# GH10609p (yellow-d), Drosophila melanogaster

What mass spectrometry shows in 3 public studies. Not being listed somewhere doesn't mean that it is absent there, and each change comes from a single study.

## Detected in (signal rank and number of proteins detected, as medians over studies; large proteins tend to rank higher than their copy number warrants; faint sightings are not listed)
  female reproductive tract  rank 650 of 1700 (1 study)
  larva  rank 3000 of 5100 (2 studies, 2700 to 3300)
  prepupa  rank 3800 of 6900 (1 study)

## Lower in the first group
  fat body of third instar Drosophila melanogaster larvae | POLγ exonuclease-deficient mtDNA mutator vs tamas wild-type control | 3.4x (n=4)